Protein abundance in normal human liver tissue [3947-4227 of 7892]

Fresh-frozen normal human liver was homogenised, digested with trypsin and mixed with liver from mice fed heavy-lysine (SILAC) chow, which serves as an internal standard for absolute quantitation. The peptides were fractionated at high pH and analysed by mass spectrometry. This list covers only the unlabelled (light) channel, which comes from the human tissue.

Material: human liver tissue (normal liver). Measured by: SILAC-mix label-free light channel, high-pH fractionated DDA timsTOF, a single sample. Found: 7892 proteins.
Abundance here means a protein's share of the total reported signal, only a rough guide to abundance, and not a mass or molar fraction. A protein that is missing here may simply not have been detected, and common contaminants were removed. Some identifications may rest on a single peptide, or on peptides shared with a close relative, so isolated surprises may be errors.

PCOLCE, Procollagen C-endopeptidase enhancer 1 — 11 ppm
SBF1, Myotubularin-related protein 5 — 11 ppm
XAB2, Pre-mRNA-splicing factor SYF1 — 11 ppm
SNTB2, Beta-2-syntrophin — 11 ppm
F12, Coagulation factor XII — 11 ppm
PEX3, Peroxisomal biogenesis factor 3 — 11 ppm
CYP7A1, Cytochrome P450 7A1 — 11 ppm
EMC4, ER membrane protein complex subunit 4 — 11 ppm
SLFN5, Schlafen family member 5 — 11 ppm
LMF2, Lipase maturation factor 2 — 11 ppm
Q6ZSR9, Uncharacterized protein FLJ45252 — 11 ppm
PDE4DIP, Myomegalin — 11 ppm
PLD1, Phospholipase D1 — 11 ppm
WDR45, WD repeat domain phosphoinositide-interacting protein 4 — 11 ppm
ADAM10, Disintegrin and metalloproteinase domain-containing protein 10 — 11 ppm
DNPH1, 5-hydroxymethyl-dUMP N-hydrolase — 11 ppm
SF3B4, Splicing factor 3B subunit 4 — 11 ppm
PDK3, [Pyruvate dehydrogenase (acetyl-transferring)] kinase isozyme 3, mitochondrial — 11 ppm
C1QA, Complement C1q subcomponent subunit A — 11 ppm
UBE2L6, Ubiquitin/ISG15-conjugating enzyme E2 L6 — 11 ppm
STX8, Syntaxin-8 — 11 ppm
NHP2, H/ACA ribonucleoprotein complex subunit 2 — 11 ppm
PTDSS1, Phosphatidylserine synthase 1 — 11 ppm
MRPL9, Large ribosomal subunit protein bL9m — 11 ppm
PDGFRB, Platelet-derived growth factor receptor beta — 11 ppm
FMR1, Fragile X messenger ribonucleoprotein 1 — 11 ppm
CYP2C18, Cytochrome P450 2C18 — 11 ppm
NUP35, Nucleoporin NUP35 — 11 ppm
RGS10, Regulator of G-protein signaling 10 — 11 ppm
RCSD1, CapZ-interacting protein — 11 ppm
SAMD9, Sterile alpha motif domain-containing protein 9 — 11 ppm
NRBP1, Nuclear receptor-binding protein — 11 ppm
C15orf40, UPF0235 protein C15orf40 — 11 ppm
MARS2, Methionine--tRNA ligase, mitochondrial — 11 ppm
DHX16, Pre-mRNA-splicing factor ATP-dependent RNA helicase DHX16 — 11 ppm
URI1, Unconventional prefoldin RPB5 interactor 1 — 11 ppm
RCL1, RNA 3'-terminal phosphate cyclase-like protein — 11 ppm
CES3, Carboxylesterase 3 — 11 ppm
CDK18, Cyclin-dependent kinase 18 — 11 ppm
ERGIC3, Endoplasmic reticulum-Golgi intermediate compartment protein 3 — 11 ppm
PPP1R3G, Protein phosphatase 1 regulatory subunit 3G — 11 ppm
AAK1, AP2-associated protein kinase 1 — 11 ppm
SETD3, Actin-histidine N-methyltransferase — 11 ppm
TMLHE, Trimethyllysine dioxygenase, mitochondrial — 11 ppm
NDUFAF7, Protein arginine methyltransferase NDUFAF7, mitochondrial — 11 ppm
PTK2B, Protein-tyrosine kinase 2-beta — 11 ppm
ETFRF1, Electron transfer flavoprotein regulatory factor 1 — 11 ppm
FMC1, Protein FMC1 homolog — 11 ppm
ZC3HC1, Zinc finger C3HC-type protein 1 — 11 ppm
NOL6, Nucleolar protein 6 — 11 ppm
RIPOR1, Rho family-interacting cell polarization regulator 1 — 11 ppm
SEPTIN5, Septin-5 — 11 ppm
ACBD6, Acyl-CoA-binding domain-containing protein 6 — 11 ppm
GTF3C1, General transcription factor 3C polypeptide 1 — 11 ppm
CTSF, Cathepsin F — 11 ppm
FPGS, Folylpolyglutamate synthase, mitochondrial — 11 ppm
LRRC41, Leucine-rich repeat-containing protein 41 — 11 ppm
CALR3, Calreticulin-3 — 11 ppm
PPT1, Palmitoyl-protein thioesterase 1 — 11 ppm
TRIM4, E3 ubiquitin-protein ligase TRIM4 — 11 ppm
CPSF2, Cleavage and polyadenylation specificity factor subunit 2 — 11 ppm
TACC1, Transforming acidic coiled-coil-containing protein 1 — 11 ppm
TFB2M, Dimethyladenosine transferase 2, mitochondrial — 11 ppm
BAIAP2L1, BAR/IMD domain-containing adapter protein 2-like 1 — 11 ppm
NMRAL1, NmrA-like family domain-containing protein 1 — 11 ppm
TMX4, Thioredoxin-related transmembrane protein 4 — 11 ppm
FNTB, Protein farnesyltransferase subunit beta — 11 ppm
PROX1, Prospero homeobox protein 1 — 11 ppm
NUP58, Nucleoporin p58/p45 — 11 ppm
RAB9A, Ras-related protein Rab-9A — 11 ppm
UBQLN2, Ubiquilin-2 — 11 ppm
PIP4K2C, Phosphatidylinositol 5-phosphate 4-kinase type-2 gamma — 11 ppm
ABHD12, Lysophosphatidylserine lipase ABHD12 — 11 ppm
NISCH, Nischarin — 11 ppm
TNFAIP8, Tumor necrosis factor alpha-induced protein 8 — 11 ppm
UBFD1, Ubiquitin domain-containing protein UBFD1 — 11 ppm
TNPO2, Transportin-2 — 11 ppm
ZNF326, DBIRD complex subunit ZNF326 — 11 ppm
HSPA14, Heat shock 70 kDa protein 14 — 10 ppm
FOLH1, Glutamate carboxypeptidase 2 — 10 ppm
NUP42, Nucleoporin NUP42 — 10 ppm
APTX, Aprataxin — 10 ppm
SNRPF, Small nuclear ribonucleoprotein F — 10 ppm
SYNRG, Synergin gamma — 10 ppm
WDFY4, WD repeat- and FYVE domain-containing protein 4 — 10 ppm
GEMIN4, Gem-associated protein 4 — 10 ppm
DYNLT3, Dynein light chain Tctex-type 3 — 10 ppm
TRIM56, E3 ubiquitin-protein ligase TRIM56 — 10 ppm
CHD2, Chromodomain-helicase-DNA-binding protein 2 — 10 ppm
RALGAPB, Ral GTPase-activating protein subunit beta — 10 ppm
RTF2, Replication termination factor 2 — 10 ppm
NLRC4, NLR family CARD domain-containing protein 4 — 10 ppm
NACA2, Nascent polypeptide-associated complex subunit alpha-2 — 10 ppm
FCGR3A, Low affinity immunoglobulin gamma Fc region receptor III-A — 10 ppm
KIF1B, Kinesin-like protein KIF1B — 10 ppm
NGLY1, Peptide-N(4)-(N-acetyl-beta-glucosaminyl)asparagine amidase — 10 ppm
TBC1D8B, TBC1 domain family member 8B — 10 ppm
NAA35, N-alpha-acetyltransferase 35, NatC auxiliary subunit — 10 ppm
GBA1, Lysosomal acid glucosylceramidase — 10 ppm
COPZ2, Coatomer subunit zeta-2 — 10 ppm
ABCD1, ATP-binding cassette sub-family D member 1 — 10 ppm
POLE3, DNA polymerase epsilon subunit 3 — 10 ppm
TIMM21, Mitochondrial import inner membrane translocase subunit Tim21 — 10 ppm
P3H1, Prolyl 3-hydroxylase 1 — 10 ppm
KCNAB2, Voltage-gated potassium channel subunit beta-2 — 10 ppm
PLCXD3, PI-PLC X domain-containing protein 3 — 10 ppm
TGOLN2, Trans-Golgi network integral membrane protein 2 — 10 ppm
EIF2AK4, eIF-2-alpha kinase GCN2 — 10 ppm
EXOSC10, Exosome complex component 10 — 10 ppm
COG6, Conserved oligomeric Golgi complex subunit 6 — 10 ppm
TIMMDC1, Complex I assembly factor TIMMDC1, mitochondrial — 10 ppm
CYB5B, Cytochrome b5 type B — 10 ppm
CLIP2, CAP-Gly domain-containing linker protein 2 — 10 ppm
MAP3K2, Mitogen-activated protein kinase kinase kinase 2 — 10 ppm
DGUOK, Deoxyguanosine kinase, mitochondrial — 10 ppm
NBN, Nibrin — 10 ppm
TUBGCP3, Gamma-tubulin complex component 3 — 10 ppm
CLPTM1L, Lipid scramblase CLPTM1L — 10 ppm
MBOAT7, Membrane-bound acylglycerophosphatidylinositol O-acyltransferase MBOAT7 — 10 ppm
PRTN3, Myeloblastin — 10 ppm
FASTKD2, FAST kinase domain-containing protein 2, mitochondrial — 10 ppm
PDK4, [Pyruvate dehydrogenase (acetyl-transferring)] kinase isozyme 4, mitochondrial — 10 ppm
NDC1, Nucleoporin NDC1 — 10 ppm
PRCP, Lysosomal Pro-X carboxypeptidase — 10 ppm
TRMT61B, tRNA (adenine(58)-N(1))-methyltransferase, mitochondrial — 10 ppm
GMIP, GEM-interacting protein — 10 ppm
PAPSS1, Bifunctional 3'-phosphoadenosine 5'-phosphosulfate synthase 1 — 10 ppm
CMC1, COX assembly mitochondrial protein homolog — 10 ppm
TRMT1L, tRNA (guanine(27)-N(2))-dimethyltransferase — 10 ppm
PPP1R12B, Protein phosphatase 1 regulatory subunit 12B — 10 ppm
COG4, Conserved oligomeric Golgi complex subunit 4 — 10 ppm
STX18, Syntaxin-18 — 10 ppm
PAN2, PAN2-PAN3 deadenylation complex catalytic subunit PAN2 — 10 ppm
VKORC1L1, Vitamin K epoxide reductase complex subunit 1-like protein 1 — 10 ppm
RECK, Reversion-inducing cysteine-rich protein with Kazal motifs — 10 ppm
DLGAP4, Disks large-associated protein 4 — 10 ppm
FYTTD1, UAP56-interacting factor — 10 ppm
PLCB1, 1-phosphatidylinositol 4,5-bisphosphate phosphodiesterase beta-1 — 10 ppm
ESAM, Endothelial cell-selective adhesion molecule — 10 ppm
TUBB4A, Tubulin beta-4A chain — 10 ppm
ADPRH, ADP-ribosylhydrolase ARH1 — 10 ppm
PDLIM3, PDZ and LIM domain protein 3 — 10 ppm
NUP37, Nucleoporin Nup37 — 10 ppm
TP53BP2, Apoptosis-stimulating of p53 protein 2 — 10 ppm
TRIM21, E3 ubiquitin-protein ligase TRIM21 — 10 ppm
AASDHPPT, L-aminoadipate-semialdehyde dehydrogenase-phosphopantetheinyl transferase — 10 ppm
IFT27, Intraflagellar transport protein 27 homolog — 10 ppm
PGM2L1, Glucose 1,6-bisphosphate synthase — 10 ppm
UAP1L1, UDP-N-acetylhexosamine pyrophosphorylase-like protein 1 — 10 ppm
RAP2C, Ras-related protein Rap-2c — 10 ppm
GET4, Golgi to ER traffic protein 4 homolog — 10 ppm
PSMG3, Proteasome assembly chaperone 3 — 10 ppm
PFKFB2, 6-phosphofructo-2-kinase/fructose-2,6-bisphosphatase 2 — 10 ppm
MRPS33, Small ribosomal subunit protein mS33 — 10 ppm
TNFAIP2, Tumor necrosis factor alpha-induced protein 2 — 10 ppm
POP1, Ribonucleases P/MRP protein subunit POP1 — 10 ppm
SUSD2, Sushi domain-containing protein 2 — 10 ppm
MLX, Max-like protein X — 10 ppm
WWOX, WW domain-containing oxidoreductase — 10 ppm
PSMF1, Proteasome inhibitor PI31 subunit — 10 ppm
MACO1, Macoilin — 10 ppm
SGCB, Beta-sarcoglycan — 10 ppm
MYEF2, Myelin expression factor 2 — 10 ppm
IRAK4, Interleukin-1 receptor-associated kinase 4 — 10 ppm
EXOC6B, Exocyst complex component 6B — 9.9 ppm
INTS14, Integrator complex subunit 14 — 9.9 ppm
UBR3, E3 ubiquitin-protein ligase UBR3 — 9.9 ppm
PLA2G2A, Phospholipase A2, membrane associated — 9.9 ppm
ABHD15, Protein ABHD15 — 9.9 ppm
APOBR, Apolipoprotein B receptor — 9.9 ppm
MMS19, MMS19 nucleotide excision repair protein homolog — 9.9 ppm
PES1, Pescadillo homolog — 9.9 ppm
GUCY1B1, Guanylate cyclase soluble subunit beta-1 — 9.9 ppm
GRN, Progranulin — 9.9 ppm
ZMYM2, Zinc finger MYM-type protein 2 — 9.8 ppm
TXLNG, Gamma-taxilin — 9.8 ppm
CTR9, RNA polymerase-associated protein CTR9 homolog — 9.8 ppm
KBTBD11, Kelch repeat and BTB domain-containing protein 11 — 9.8 ppm
RAVER1, Ribonucleoprotein PTB-binding 1 — 9.8 ppm
CFHR4, Complement factor H-related protein 4 — 9.8 ppm
DFFA, DNA fragmentation factor subunit alpha — 9.8 ppm
MRPL40, Large ribosomal subunit protein mL40 — 9.8 ppm
TMEM245, Transmembrane protein 245 — 9.8 ppm
PAIP1, Polyadenylate-binding protein-interacting protein 1 — 9.8 ppm
TXNDC11, Thioredoxin domain-containing protein 11 — 9.8 ppm
CASP3, Caspase-3 — 9.8 ppm
MCAT, Malonyl-CoA-acyl carrier protein transacylase, mitochondrial — 9.8 ppm
THOC7, THO complex subunit 7 — 9.8 ppm
BTAF1, TATA-binding protein-associated factor 172 — 9.8 ppm
WDR7, WD repeat-containing protein 7 — 9.8 ppm
TMTC3, Protein O-mannosyl-transferase TMTC3 — 9.8 ppm
SYNJ1, Synaptojanin-1 — 9.8 ppm
DIMT1, Dimethyladenosine transferase — 9.8 ppm
GABARAPL2, Gamma-aminobutyric acid receptor-associated protein-like 2 — 9.8 ppm
FKBP10, Peptidyl-prolyl cis-trans isomerase FKBP10 — 9.8 ppm
CAMSAP3, Calmodulin-regulated spectrin-associated protein 3 — 9.7 ppm
BORCS5, BLOC-1-related complex subunit 5 — 9.7 ppm
SCO1, Protein SCO1 homolog, mitochondrial — 9.7 ppm
ACSL6, Long-chain-fatty-acid--CoA ligase 6 — 9.7 ppm
MAGI3, Membrane-associated guanylate kinase, WW and PDZ domain-containing protein 3 — 9.7 ppm
YAP1, Transcriptional coactivator YAP1 — 9.7 ppm
NFX1, Transcriptional repressor NF-X1 — 9.7 ppm
USP8, Ubiquitin carboxyl-terminal hydrolase 8 — 9.7 ppm
PVALB, Parvalbumin alpha — 9.7 ppm
MRPL48, Large ribosomal subunit protein mL48 — 9.7 ppm
BIN2, Bridging integrator 2 — 9.7 ppm
POLB, DNA polymerase beta — 9.7 ppm
KIFBP, KIF-binding protein — 9.7 ppm
NF1, Neurofibromin — 9.7 ppm
SRPX, Sushi repeat-containing protein SRPX — 9.7 ppm
FAM177A1, Protein FAM177A1 — 9.7 ppm
MOCS3, Adenylyltransferase and sulfurtransferase MOCS3 — 9.7 ppm
HSP90AA4P, Putative heat shock protein HSP 90-alpha A4 — 9.6 ppm
CTCF, Transcriptional repressor CTCF — 9.6 ppm
RRAGA, Ras-related GTP-binding protein A — 9.6 ppm
SIPA1L1, Signal-induced proliferation-associated 1-like protein 1 — 9.6 ppm
DENND6A, Protein DENND6A — 9.6 ppm
PWP2, Periodic tryptophan protein 2 homolog — 9.6 ppm
TBCK, TBC domain-containing protein kinase-like protein — 9.6 ppm
FAM50A, Protein FAM50A — 9.6 ppm
TPD52L1, Tumor protein D53 — 9.6 ppm
PARS2, Probable proline--tRNA ligase, mitochondrial — 9.6 ppm
RPA3, Replication protein A 14 kDa subunit — 9.6 ppm
PRODH, Proline dehydrogenase 1, mitochondrial — 9.6 ppm
VPS28, Vacuolar protein sorting-associated protein 28 homolog — 9.6 ppm
DMXL1, DmX-like protein 1 — 9.6 ppm
IPO8, Importin-8 — 9.6 ppm
IMPACT, Protein IMPACT — 9.5 ppm
TDRKH, Tudor and KH domain-containing protein — 9.5 ppm
NRAS, GTPase NRas — 9.5 ppm
RING1, E3 ubiquitin-protein ligase RING1 — 9.5 ppm
EPHA2, Ephrin type-A receptor 2 — 9.5 ppm
CALCOCO2, Calcium-binding and coiled-coil domain-containing protein 2 — 9.5 ppm
FRG1, Protein FRG1 — 9.5 ppm
RPLP1, Large ribosomal subunit protein P1 — 9.5 ppm
DCAKD, Dephospho-CoA kinase domain-containing protein — 9.5 ppm
RRP8, Ribosomal RNA-processing protein 8 — 9.5 ppm
TRAM1, Translocating chain-associated membrane protein 1 — 9.5 ppm
NAA16, N-alpha-acetyltransferase 16, NatA auxiliary subunit — 9.5 ppm
B4GALNT1, Beta-1,4 N-acetylgalactosaminyltransferase 1 — 9.5 ppm
KDM3B, Lysine-specific demethylase 3B — 9.4 ppm
BMP2K, BMP-2-inducible protein kinase — 9.4 ppm
DCTD, Deoxycytidylate deaminase — 9.4 ppm
COX6A1, Cytochrome c oxidase subunit 6A1, mitochondrial — 9.4 ppm
ARID4A, AT-rich interactive domain-containing protein 4A — 9.4 ppm
AQP1, Aquaporin-1 — 9.4 ppm
GOSR2, Golgi SNAP receptor complex member 2 — 9.4 ppm
DYNLL1, Dynein light chain 1, cytoplasmic — 9.4 ppm
CYB5R2, NADH-cytochrome b5 reductase 2 — 9.4 ppm
AARSD1, Alanyl-tRNA editing protein Aarsd1 — 9.4 ppm
OCRL, Inositol polyphosphate 5-phosphatase OCRL — 9.4 ppm
NMNAT3, Nicotinamide/nicotinic acid mononucleotide adenylyltransferase 3 — 9.4 ppm
LUZP1, Leucine zipper protein 1 — 9.4 ppm
TBL1X, F-box-like/WD repeat-containing protein TBL1X — 9.4 ppm
MICAL3, [F-actin]-monooxygenase MICAL3 — 9.4 ppm
PIK3CA, Phosphatidylinositol 4,5-bisphosphate 3-kinase catalytic subunit alpha isoform — 9.4 ppm
VAT1L, Synaptic vesicle membrane protein VAT-1 homolog-like — 9.4 ppm
LSM12, Protein LSM12 — 9.4 ppm
THTPA, Thiamine-triphosphatase — 9.4 ppm
PODN, Podocan — 9.4 ppm
PEX6, Peroxisomal ATPase PEX6 — 9.4 ppm
MRPL27, Large ribosomal subunit protein bL27m — 9.3 ppm
LCMT1, Leucine carboxyl methyltransferase 1 — 9.3 ppm
FADS2, Acyl-CoA 6-desaturase — 9.3 ppm
RHEB, GTP-binding protein Rheb — 9.3 ppm
APOM, Apolipoprotein M — 9.3 ppm
FXR2, RNA-binding protein FXR2 — 9.3 ppm
HSPA12B, Heat shock 70 kDa protein 12B — 9.3 ppm
C4B, Complement C4-B — 9.3 ppm
RPL7L1, Ribosomal protein uL30-like — 9.3 ppm
AP3S1, AP-3 complex subunit sigma-1 — 9.3 ppm
MIF4GD, MIF4G domain-containing protein — 9.3 ppm
IFIH1, Interferon-induced helicase C domain-containing protein 1 — 9.3 ppm
COMMD4, COMM domain-containing protein 4 — 9.3 ppm
CHMP4A, Charged multivesicular body protein 4a — 9.3 ppm
MBNL2, Muscleblind-like protein 2 — 9.3 ppm
AGA, N(4)-(beta-N-acetylglucosaminyl)-L-asparaginase — 9.3 ppm
OSGEPL1, tRNA N6-adenosine threonylcarbamoyltransferase, mitochondrial — 9.2 ppm
RABEP2, Rab GTPase-binding effector protein 2 — 9.2 ppm
MINPP1, Multiple inositol polyphosphate phosphatase 1 — 9.2 ppm
MANBA, Beta-mannosidase — 9.2 ppm